**Arabidopsis thaliana HSP17.7 – 17.7 kDa class II heat shock protein**

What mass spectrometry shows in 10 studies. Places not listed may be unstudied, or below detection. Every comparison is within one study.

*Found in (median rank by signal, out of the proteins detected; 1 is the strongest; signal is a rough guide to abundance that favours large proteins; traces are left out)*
* dry seed [rank 64 of 2800 (1 study)]
* seed [rank 70 of 1400 (3 studies, 52 to 130)]
* cultured cells [rank 330 of 2800 (1 study)]

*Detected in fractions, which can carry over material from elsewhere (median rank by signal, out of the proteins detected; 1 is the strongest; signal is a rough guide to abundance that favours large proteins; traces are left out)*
* seed, polysomes [rank 24 of 5300 (1 study)]
* germinating seed, heat-stable proteome [rank 39 of 490 (1 study)]
* seed, monosomes [rank 180 of 6300 (1 study)]
* seed, heat-stable proteome [rank 49 of 250 (1 study)]

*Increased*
* high light plus heat vs normal conditions, both sampled at 18:00 — rosette leaves of Arabidopsis thaliana accession Landsberg erecta plants grown under long days, non-aqueous fractionation gradients summed — quantified only in Ler 18:00 high light (n=3)
* imbibed (48 h) vs after-ripened seeds, monosomal fraction — seeds of Arabidopsis thaliana accession Cvi-0 — 5.1-fold (n=3)
* Cvi-0 vs Col-0, imbibed seeds, monosomal fraction — seeds of Arabidopsis thaliana accession Cvi-0 vs seeds of Arabidopsis thaliana accession Col-0 — 3.2-fold (n=3)
* Cvi-0 vs Col-0, imbibed seeds, polysomal fraction — seeds of Arabidopsis thaliana accession Cvi-0 vs seeds of Arabidopsis thaliana accession Col-0 — 13-fold (n=3)
* heat acclimation (37 °C, 4.5 h) vs control 22 °C, wild type — wild-type Arabidopsis thaliana seedlings — 14-fold (n=3)
* heat acclimation (37 °C, 4.5 h) vs control 22 °C, rof1 rof2 double mutant — rof1 rof2 double mutant Arabidopsis thaliana seedlings — 15-fold (n=3)

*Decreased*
* YFP-AFP2 overexpression vs dwa1 dwa2 double mutant, both in dwa1 dwa2 background — dry seeds of Arabidopsis thaliana — 1.9-fold (n=3)
* 48 h vs 26 h after imbibition — seeds of Arabidopsis thaliana Col-0 — 1.5-fold (n=3)
* 72 h vs 48 h after imbibition — seeds of Arabidopsis thaliana Col-0 — 1.6-fold (n=3)
* imbibed (48 h) vs after-ripened seeds, monosomal fraction — seeds of Arabidopsis thaliana accession Col-0 — 3.9-fold (n=3)
* imbibed (48 h) vs freshly harvested seeds, polysomal fraction — seeds of Arabidopsis thaliana accession Col-0 — 17-fold (n=3)
* 24 h white light vs 0 h (etiolated) — whole seedlings of Arabidopsis thaliana Col-0 grown 3 days in the dark — 3-fold (n=3)
* 48 h white light vs 0 h (etiolated) — whole seedlings of Arabidopsis thaliana Col-0 grown 3 days in the dark — 5.7-fold (n=3)
* 72 h white light vs 0 h (etiolated) — whole seedlings of Arabidopsis thaliana Col-0 grown 3 days in the dark — 9.1-fold (n=3)
* 96 h white light vs 0 h (etiolated) — whole seedlings of Arabidopsis thaliana Col-0 grown 3 days in the dark — 15-fold (n=3)